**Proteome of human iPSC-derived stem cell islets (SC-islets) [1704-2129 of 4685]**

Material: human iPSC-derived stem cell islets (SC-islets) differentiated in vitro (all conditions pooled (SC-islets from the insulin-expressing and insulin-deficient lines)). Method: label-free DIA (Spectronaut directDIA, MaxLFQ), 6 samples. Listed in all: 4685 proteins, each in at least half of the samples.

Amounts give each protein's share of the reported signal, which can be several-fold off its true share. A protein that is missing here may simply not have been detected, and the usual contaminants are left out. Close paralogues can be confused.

| rank | gene | accession | share (ppm) |
| --- | --- | --- | --- |
| 1704 | FDX1 | P10109 | 63 |
| 1705 | PTCD3 | Q96EY7 | 63 |
| 1706 | ACY1 | Q03154 | 63 |
| 1707 | CSTF2T | Q9H0L4 | 63 |
| 1708 | RAMAC | Q9BTL3 | 63 |
| 1709 | CMC2 | Q9NRP2 | 63 |
| 1710 | CHAMP1 | Q96JM3 | 63 |
| 1711 | PBXIP1 | Q96AQ6 | 63 |
| 1712 | FLNC | Q14315 | 63 |
| 1713 | AP1M2 | Q9Y6Q5 | 63 |
| 1714 | HMGN5 | P82970 | 63 |
| 1715 | SKP1 | P63208 | 63 |
| 1716 | RBM26 | Q5T8P6 | 63 |
| 1717 | COL18A1 | P39060 | 63 |
| 1718 | ABHD14B | Q96IU4 | 62 |
| 1719 | SLC2A1 | P11166 | 62 |
| 1720 | NECAP2 | Q9NVZ3 | 62 |
| 1721 | CRABP2 | P29373 | 62 |
| 1722 | CHCHD6 | Q9BRQ6 | 62 |
| 1723 | TRNT1 | Q96Q11 | 62 |
| 1724 | GPALPP1 | Q8IXQ4 | 62 |
| 1725 | HACD3 | Q9P035 | 62 |
| 1726 | DAZAP1 | Q96EP5 | 62 |
| 1727 | SDF2L1 | Q9HCN8 | 62 |
| 1728 | CSRP1 | P21291 | 62 |
| 1729 | COMMD10 | Q9Y6G5 | 62 |
| 1730 | GAMT | Q14353 | 62 |
| 1731 | PURA | Q00577 | 62 |
| 1732 | MSH6 | P52701 | 62 |
| 1733 | SPINT1 | O43278 | 62 |
| 1734 | PNP | P00491 | 61 |
| 1735 | NOSIP | Q9Y314 | 61 |
| 1736 | MOB1B/MOB1A | Q7L9L4 | 61 |
| 1737 | SMARCA4 | P51532 | 61 |
| 1738 | ALDH4A1 | P30038 | 61 |
| 1739 | RIMOC1 | A6NDU8 | 61 |
| 1740 | AMPD2 | Q01433 | 61 |
| 1741 | SEC22B | O75396 | 61 |
| 1742 | AHCYL1 | O43865 | 61 |
| 1743 | CALB1 | P05937 | 61 |
| 1744 | MAOA | P21397 | 61 |
| 1745 | NUDT16 | Q96DE0 | 61 |
| 1746 | RRP1B | Q14684 | 61 |
| 1747 | GGA1 | Q9UJY5 | 61 |
| 1748 | IRF2BP1 | Q8IU81 | 61 |
| 1749 | SPR | P35270 | 61 |
| 1750 | MAD1L1 | Q9Y6D9 | 61 |
| 1751 | CDKN2AIPNL | Q96HQ2 | 61 |
| 1752 | GOSR1 | O95249 | 61 |
| 1753 | ATP6V1G1 | O75348 | 60 |
| 1754 | NDUFAF2 | Q8N183 | 60 |
| 1755 | NELFA | Q9H3P2 | 60 |
| 1756 | SLC25A22 | Q9H936 | 60 |
| 1757 | FNBP1L | Q5T0N5 | 60 |
| 1758 | COA7 | Q96BR5 | 60 |
| 1759 | DNM2 | P50570 | 60 |
| 1760 | COL6A1 | P12109 | 60 |
| 1761 | AGL | P35573 | 60 |
| 1762 | ECI2 | O75521 | 60 |
| 1763 | A1CF | Q9NQ94 | 60 |
| 1764 | APP | P05067 | 60 |
| 1765 | HUWE1 | Q7Z6Z7 | 60 |
| 1766 | LRRC1 | Q9BTT6 | 59 |
| 1767 | SYF2 | O95926 | 59 |
| 1768 | GSKIP | Q9P0R6 | 59 |
| 1769 | NDUFA12 | Q9UI09 | 59 |
| 1770 | VPS26A | O75436 | 59 |
| 1771 | MINPP1 | Q9UNW1 | 59 |
| 1772 | HEXIM1 | O94992 | 59 |
| 1773 | SCAF8 | Q9UPN6 | 59 |
| 1774 | PPP1CB | P62140 | 59 |
| 1775 | SAMM50 | Q9Y512 | 59 |
| 1776 | SUCLA2 | Q9P2R7 | 59 |
| 1777 | LOXL4 | Q96JB6 | 59 |
| 1778 | FARSB | Q9NSD9 | 59 |
| 1779 | MRPL46 | Q9H2W6 | 59 |
| 1780 | PITHD1 | Q9GZP4 | 59 |
| 1781 | PSME2 | Q9UL46 | 59 |
| 1782 | EIF4A2 | Q14240 | 59 |
| 1783 | TMOD2 | Q9NZR1 | 59 |
| 1784 | SLC35A4 | L0R6Q1 | 59 |
| 1785 | AIP | O00170 | 59 |
| 1786 | DBT | P11182 | 59 |
| 1787 | TMEM43 | Q9BTV4 | 59 |
| 1788 | MPHOSPH10 | O00566 | 59 |
| 1789 | PTHLH | P12272 | 58 |
| 1790 | C5orf24 | Q7Z6I8 | 58 |
| 1791 | TOM1 | O60784 | 58 |
| 1792 | EDC4 | Q6P2E9 | 58 |
| 1793 | PTRHD1 | Q6GMV3 | 58 |
| 1794 | ETF1 | P62495 | 58 |
| 1795 | URM1 | Q9BTM9 | 58 |
| 1796 | UBFD1 | O14562 | 58 |
| 1797 | RPE | Q96AT9 | 58 |
| 1798 | GSTK1 | Q9Y2Q3 | 58 |
| 1799 | PPA2 | Q9H2U2 | 58 |
| 1800 | EPB41L3 | Q9Y2J2 | 58 |
| 1801 | OPA1 | O60313 | 58 |
| 1802 | PAXX | Q9BUH6 | 58 |
| 1803 | ASNS | P08243 | 58 |
| 1804 | CARS1 | P49589 | 58 |
| 1805 | RPL22L1 | Q6P5R6 | 58 |
| 1806 | CTPS2 | Q9NRF8 | 58 |
| 1807 | NUDCD1 | Q96RS6 | 58 |
| 1808 | GPD2 | P43304 | 58 |
| 1809 | NOP16 | Q9Y3C1 | 58 |
| 1810 | SARS2 | Q9NP81 | 58 |
| 1811 | TJP2 | Q9UDY2 | 58 |
| 1812 | TOMM70 | O94826 | 58 |
| 1813 | ITSN1 | Q15811 | 58 |
| 1814 | NFU1 | Q9UMS0 | 58 |
| 1815 | DRG2 | P55039 | 57 |
| 1816 | TIPRL | O75663 | 57 |
| 1817 | FXR1 | P51114 | 57 |
| 1818 | PRCC | Q92733 | 57 |
| 1819 | CARM1 | Q86X55 | 57 |
| 1820 | POU2F1 | P14859 | 57 |
| 1821 | ISY1 | Q9ULR0 | 57 |
| 1822 | INIP | Q9NRY2 | 57 |
| 1823 | NSL1 | Q96IY1 | 57 |
| 1824 | IGF2R | P11717 | 57 |
| 1825 | NCBP3 | Q53F19 | 57 |
| 1826 | CLIP1 | P30622 | 57 |
| 1827 | HGS | O14964 | 57 |
| 1828 | HCCS | P53701 | 57 |
| 1829 | GGCT | O75223 | 56 |
| 1830 | COX6A1 | P12074 | 56 |
| 1831 | TUT7 | Q5VYS8 | 56 |
| 1832 | PLXNB2 | O15031 | 56 |
| 1833 | AIF1L | Q9BQI0 | 56 |
| 1834 | ANKS4B | Q8N8V4 | 56 |
| 1835 | SMARCD1 | Q96GM5 | 56 |
| 1836 | STT3A | P46977 | 56 |
| 1837 | STUB1 | Q9UNE7 | 56 |
| 1838 | IST1 | P53990 | 56 |
| 1839 | LARS1 | Q9P2J5 | 56 |
| 1840 | OGFR | Q9NZT2 | 56 |
| 1841 | SAP30BP | Q9UHR5 | 56 |
| 1842 | NUP155 | O75694 | 56 |
| 1843 | OCIAD2 | Q56VL3 | 56 |
| 1844 | CST3 | P01034 | 56 |
| 1845 | ACADM | P11310 | 56 |
| 1846 | SNCA | P37840 | 56 |
| 1847 | SH3GLB1 | Q9Y371 | 56 |
| 1848 | ARF5 | P84085 | 56 |
| 1849 | PARVA | Q9NVD7 | 56 |
| 1850 | CNN2 | Q99439 | 56 |
| 1851 | ATP6V1D | Q9Y5K8 | 56 |
| 1852 | ALPL | P05186 | 55 |
| 1853 | PDCL3 | Q9H2J4 | 55 |
| 1854 | KIF21A | Q7Z4S6 | 55 |
| 1855 | CAB39 | Q9Y376 | 55 |
| 1856 | EIF2S2 | P20042 | 55 |
| 1857 | CTBP2 | P56545 | 55 |
| 1858 | TLN2 | Q9Y4G6 | 55 |
| 1859 | DSC2 | Q02487 | 55 |
| 1860 | RPA2 | P15927 | 55 |
| 1861 | AP3D1 | O14617 | 55 |
| 1862 | AGFG1 | P52594 | 55 |
| 1863 | TKFC | Q3LXA3 | 55 |
| 1864 | ITFG1 | Q8TB96 | 55 |
| 1865 | SAFB2 | Q14151 | 55 |
| 1866 | MAP2K1 | Q02750 | 55 |
| 1867 | USP11 | P51784 | 55 |
| 1868 | ACACA | Q13085 | 55 |
| 1869 | OAT | P04181 | 55 |
| 1870 | ERGIC1 | Q969X5 | 55 |
| 1871 | HPRT1 | P00492 | 54 |
| 1872 | CNPY3 | Q9BT09 | 54 |
| 1873 | PALS2 | Q9NZW5 | 54 |
| 1874 | LCMT1 | Q9UIC8 | 54 |
| 1875 | DRAP1 | Q14919 | 54 |
| 1876 | SMC3 | Q9UQE7 | 54 |
| 1877 | LSS | P48449 | 54 |
| 1878 | WIPF2 | Q8TF74 | 54 |
| 1879 | EEF1E1 | O43324 | 54 |
| 1880 | RCOR3 | Q9P2K3 | 54 |
| 1881 | SPOCK1 | Q08629 | 54 |
| 1882 | LDAH | Q9H6V9 | 54 |
| 1883 | COA3 | Q9Y2R0 | 54 |
| 1884 | UMPS | P11172 | 54 |
| 1885 | NIF3L1 | Q9GZT8 | 54 |
| 1886 | AGK | Q53H12 | 54 |
| 1887 | ABLIM1 | O14639 | 54 |
| 1888 | SEC23A | Q15436 | 54 |
| 1889 | PDHB | P11177 | 54 |
| 1890 | IWS1 | Q96ST2 | 54 |
| 1891 | PPP1R2 | P41236 | 54 |
| 1892 | BAIAP2 | Q9UQB8 | 54 |
| 1893 | FAHD1 | Q6P587 | 54 |
| 1894 | SNX15 | Q9NRS6 | 54 |
| 1895 | BAG2 | O95816 | 54 |
| 1896 | IFT22 | Q9H7X7 | 54 |
| 1897 | TES | Q9UGI8 | 53 |
| 1898 | NAA10 | P41227 | 53 |
| 1899 | PSMD3 | O43242 | 53 |
| 1900 | HK1 | P19367 | 53 |
| 1901 | MRPL44 | Q9H9J2 | 53 |
| 1902 | STK24 | Q9Y6E0 | 53 |
| 1903 | NDUFA4 | O00483 | 53 |
| 1904 | NOP2 | P46087 | 53 |
| 1905 | XRCC1 | P18887 | 53 |
| 1906 | EBNA1BP2 | Q99848 | 53 |
| 1907 | EPS8L2 | Q9H6S3 | 53 |
| 1908 | CRELD1 | Q96HD1 | 53 |
| 1909 | API5 | Q9BZZ5 | 53 |
| 1910 | LAD1 | O00515 | 53 |
| 1911 | COMMD1 | Q8N668 | 53 |
| 1912 | DCUN1D5 | Q9BTE7 | 53 |
| 1913 | ACSS3 | Q9H6R3 | 53 |
| 1914 | PPP1R12A | O14974 | 53 |
| 1915 | ARPC1A | Q92747 | 53 |
| 1916 | MAPRE2 | Q15555 | 53 |
| 1917 | RMDN3 | Q96TC7 | 53 |
| 1918 | VCAN | P13611 | 53 |
| 1919 | AARSD1 | Q9BTE6 | 52 |
| 1920 | PRMT5 | O14744 | 52 |
| 1921 | STARD10 | Q9Y365 | 52 |
| 1922 | MAP2 | P11137 | 52 |
| 1923 | CTPS1 | P17812 | 52 |
| 1924 | BARGIN | Q6ZT62 | 52 |
| 1925 | SAP130 | Q9H0E3 | 52 |
| 1926 | MME | P08473 | 52 |
| 1927 | YKT6 | O15498 | 52 |
| 1928 | NCOA5 | Q9HCD5 | 52 |
| 1929 | THEM6 | Q8WUY1 | 52 |
| 1930 | VLDLR | P98155 | 52 |
| 1931 | GMPR2 | Q9P2T1 | 52 |
| 1932 | AGT | P01019 | 52 |
| 1933 | HEPACAM2 | A8MVW5 | 52 |
| 1934 | AIFM1 | O95831 | 52 |
| 1935 | LYRM7 | Q5U5X0 | 52 |
| 1936 | MRFAP1 | Q9Y605 | 52 |
| 1937 | COQ9 | O75208 | 52 |
| 1938 | TM9SF2 | Q99805 | 52 |
| 1939 | TEX10 | Q9NXF1 | 52 |
| 1940 | PDS5B | Q9NTI5 | 52 |
| 1941 | TOM1L1 | O75674 | 52 |
| 1942 | RAD23A | P54725 | 52 |
| 1943 | ABCF1 | Q8NE71 | 51 |
| 1944 | NFASC | O94856 | 51 |
| 1945 | HNRNPLL | Q8WVV9 | 51 |
| 1946 | BRD3 | Q15059 | 51 |
| 1947 | CHMP6 | Q96FZ7 | 51 |
| 1948 | GDI1 | P31150 | 51 |
| 1949 | PLOD3 | O60568 | 51 |
| 1950 | CLPTM1 | O96005 | 51 |
| 1951 | HSD17B12 | Q53GQ0 | 51 |
| 1952 | TMX3 | Q96JJ7 | 51 |
| 1953 | CISD1 | Q9NZ45 | 51 |
| 1954 | FAHD2A | Q96GK7 | 51 |
| 1955 | AP2M1 | Q96CW1 | 51 |
| 1956 | NUDT9 | Q9BW91 | 51 |
| 1957 | PON2 | Q15165 | 51 |
| 1958 | EXOSC10 | Q01780 | 51 |
| 1959 | HSPA13 | P48723 | 51 |
| 1960 | COMMD8 | Q9NX08 | 51 |
| 1961 | WRNIP1 | Q96S55 | 51 |
| 1962 | NOP58 | Q9Y2X3 | 51 |
| 1963 | PARD6B | Q9BYG5 | 51 |
| 1964 | ADSS2 | P30520 | 51 |
| 1965 | TOLLIP | Q9H0E2 | 51 |
| 1966 | CBX1 | P83916 | 51 |
| 1967 | BABAM1 | Q9NWV8 | 51 |
| 1968 | RABL6 | Q3YEC7 | 51 |
| 1969 | ARHGEF4 | Q9NR80 | 51 |
| 1970 | LYZ | P61626 | 51 |
| 1971 | RAP1GAP2 | Q684P5 | 51 |
| 1972 | RAB27A | P51159 | 50 |
| 1973 | CYFIP1 | Q7L576 | 50 |
| 1974 | TSNAX | Q99598 | 50 |
| 1975 | ACTBL2 | Q562R1 | 50 |
| 1976 | SGPL1 | O95470 | 50 |
| 1977 | CLTB | P09497 | 50 |
| 1978 | DCAF16 | Q9NXF7 | 50 |
| 1979 | CDKN1B | P46527 | 50 |
| 1980 | ARL8B | Q9NVJ2 | 50 |
| 1981 | CPOX | P36551 | 50 |
| 1982 | PPIL3 | Q9H2H8 | 50 |
| 1983 | LRRFIP1 | Q32MZ4 | 50 |
| 1984 | KLC3 | Q6P597 | 50 |
| 1985 | GYS1 | P13807 | 50 |
| 1986 | ADSL | P30566 | 50 |
| 1987 | PACSIN3 | Q9UKS6 | 50 |
| 1988 | ARHGAP29 | Q52LW3 | 50 |
| 1989 | BNIP3L | O60238 | 50 |
| 1990 | ZSCAN18 | Q8TBC5 | 50 |
| 1991 | NUP98 | P52948 | 50 |
| 1992 | MAGT1 | Q9H0U3 | 50 |
| 1993 | GNAI2 | P04899 | 50 |
| 1994 | ZC3H18 | Q86VM9 | 50 |
| 1995 | SRP68 | Q9UHB9 | 50 |
| 1996 | OSBP | P22059 | 50 |
| 1997 | RDH14 | Q9HBH5 | 50 |
| 1998 | NSDHL | Q15738 | 49 |
| 1999 | CRISPLD1 | Q9H336 | 49 |
| 2000 | NRDC | O43847 | 49 |
| 2001 | UBE2H | P62256 | 49 |
| 2002 | SUOX | P51687 | 49 |
| 2003 | EMC7 | Q9NPA0 | 49 |
| 2004 | PALM | O75781 | 49 |
| 2005 | MFAP1 | P55081 | 49 |
| 2006 | THTPA | Q9BU02 | 49 |
| 2007 | AGRN | O00468 | 49 |
| 2008 | UBE2R2 | Q712K3 | 49 |
| 2009 | SUPT6H | Q7KZ85 | 49 |
| 2010 | ARSB | P15848 | 49 |
| 2011 | SRPRB | Q9Y5M8 | 49 |
| 2012 | COPS3 | Q9UNS2 | 49 |
| 2013 | IPO4 | Q8TEX9 | 49 |
| 2014 | GBE1 | Q04446 | 49 |
| 2015 | AATF | Q9NY61 | 49 |
| 2016 | CLIP2 | Q9UDT6 | 49 |
| 2017 | CPM | P14384 | 49 |
| 2018 | C1orf50 | Q9BV19 | 49 |
| 2019 | MRPL14 | Q6P1L8 | 49 |
| 2020 | MTOR | P42345 | 49 |
| 2021 | ATP6V0A1 | Q93050 | 48 |
| 2022 | KIF2A | O00139 | 48 |
| 2023 | KHDRBS3 | O75525 | 48 |
| 2024 | SEPTIN11 | Q9NVA2 | 48 |
| 2025 | TPP2 | P29144 | 48 |
| 2026 | NT5C | Q8TCD5 | 48 |
| 2027 | AK4 | P27144 | 48 |
| 2028 | NAA50 | Q9GZZ1 | 48 |
| 2029 | DPM1 | O60762 | 48 |
| 2030 | GAP43 | P17677 | 48 |
| 2031 | COPS8 | Q99627 | 48 |
| 2032 | TBCEL | Q5QJ74 | 48 |
| 2033 | BAD | Q92934 | 48 |
| 2034 | COMMD2 | Q86X83 | 48 |
| 2035 | PCYT1A | P49585 | 48 |
| 2036 | COPS7B | Q9H9Q2 | 48 |
| 2037 | NAGLU | P54802 | 48 |
| 2038 | CORO7 | P57737 | 48 |
| 2039 | PSME3IP1 | Q9GZU8 | 48 |
| 2040 | PPCS | Q9HAB8 | 48 |
| 2041 | YME1L1 | Q96TA2 | 48 |
| 2042 | PPP1R17 | O96001 | 47 |
| 2043 | RPAP1 | Q9BWH6 | 47 |
| 2044 | POLR2B | P30876 | 47 |
| 2045 | CIAO2B | Q9Y3D0 | 47 |
| 2046 | ADD1 | P35611 | 47 |
| 2047 | DDX21 | Q9NR30 | 47 |
| 2048 | CLIC6 | Q96NY7 | 47 |
| 2049 | TUSC3 | Q13454 | 47 |
| 2050 | SORBS2 | O94875 | 47 |
| 2051 | HMBS | P08397 | 47 |
| 2052 | SEC61A1 | P61619 | 47 |
| 2053 | OTUD6B | Q8N6M0 | 47 |
| 2054 | MRPL1 | Q9BYD6 | 47 |
| 2055 | KPNA1 | P52294 | 47 |
| 2056 | NAA38 | Q9BRA0 | 47 |
| 2057 | DDX23 | Q9BUQ8 | 47 |
| 2058 | SNX5 | Q9Y5X3 | 47 |
| 2059 | MED10 | Q9BTT4 | 47 |
| 2060 | SEPTIN8 | Q92599 | 47 |
| 2061 | NIBAN2 | Q96TA1 | 47 |
| 2062 | DNAJC2 | Q99543 | 47 |
| 2063 | ARL6IP4 | Q66PJ3 | 47 |
| 2064 | ENPP2 | Q13822 | 47 |
| 2065 | NDUFV3 | P56181 | 47 |
| 2066 | PPIE | Q9UNP9 | 47 |
| 2067 | UBE2G1 | P62253 | 47 |
| 2068 | MRPS2 | Q9Y399 | 47 |
| 2069 | ARMC6 | Q6NXE6 | 47 |
| 2070 | SUCLG1 | P53597 | 47 |
| 2071 | FNBP4 | Q8N3X1 | 47 |
| 2072 | DHX30 | Q7L2E3 | 47 |
| 2073 | MRPS9 | P82933 | 47 |
| 2074 | FAM174B | Q3ZCQ3 | 46 |
| 2075 | EIF1AD | Q8N9N8 | 46 |
| 2076 | BRK1 | Q8WUW1 | 46 |
| 2077 | MSI1 | O43347 | 46 |
| 2078 | HSPG2 | P98160 | 46 |
| 2079 | ADK | P55263 | 46 |
| 2080 | HEBP1 | Q9NRV9 | 46 |
| 2081 | PRMT1 | Q99873 | 46 |
| 2082 | RBM24/RBM38 | Q9BX46 | 46 |
| 2083 | NLN | Q9BYT8 | 46 |
| 2084 | CHTOP | Q9Y3Y2 | 46 |
| 2085 | NCK2 | O43639 | 46 |
| 2086 | ELMOD2 | Q8IZ81 | 46 |
| 2087 | SCAMP3 | O14828 | 46 |
| 2088 | ARPIN | Q7Z6K5 | 46 |
| 2089 | MRPL50 | Q8N5N7 | 46 |
| 2090 | COL26A1 | Q96A83 | 46 |
| 2091 | NT5C2 | P49902 | 46 |
| 2092 | RRM1 | P23921 | 46 |
| 2093 | IVD | P26440 | 46 |
| 2094 | PXDN | Q92626 | 46 |
| 2095 | PFKL | P17858 | 46 |
| 2096 | LARP4B | Q92615 | 46 |
| 2097 | CTSA | P10619 | 46 |
| 2098 | MPI | P34949 | 46 |
| 2099 | YTHDF1 | Q9BYJ9 | 46 |
| 2100 | THOP1 | P52888 | 46 |
| 2101 | NTS | P30990 | 46 |
| 2102 | THBS1 | P07996 | 46 |
| 2103 | PMM2 | O15305 | 46 |
| 2104 | STX16 | O14662 | 46 |
| 2105 | ECPAS | Q5VYK3 | 46 |
| 2106 | COL1A1 | P02452 | 46 |
| 2107 | SYNGR2 | O43760 | 46 |
| 2108 | OXCT1 | P55809 | 46 |
| 2109 | CENPV | Q7Z7K6 | 46 |
| 2110 | THOC2 | Q8NI27 | 45 |
| 2111 | GLA | P06280 | 45 |
| 2112 | ERC1 | Q8IUD2 | 45 |
| 2113 | ACAA1 | P09110 | 45 |
| 2114 | FAM241B | Q96D05 | 45 |
| 2115 | CLPX | O76031 | 45 |
| 2116 | NTMT1 | Q9BV86 | 45 |
| 2117 | ABCD3 | P28288 | 45 |
| 2118 | RRP1 | P56182 | 45 |
| 2119 | TOM1L2 | Q6ZVM7 | 45 |
| 2120 | SMARCD2 | Q92925 | 45 |
| 2121 | ARF6 | P62330 | 45 |
| 2122 | TBC1D13 | Q9NVG8 | 45 |
| 2123 | CKAP5 | Q14008 | 45 |
| 2124 | ECE1 | P42892 | 45 |
| 2125 | PRPF4 | O43172 | 45 |
| 2126 | METTL26 | Q96S19 | 45 |
| 2127 | LRRC20 | Q8TCA0 | 45 |
| 2128 | FOXK2 | Q01167 | 45 |
| 2129 | STAM | Q92783 | 45 |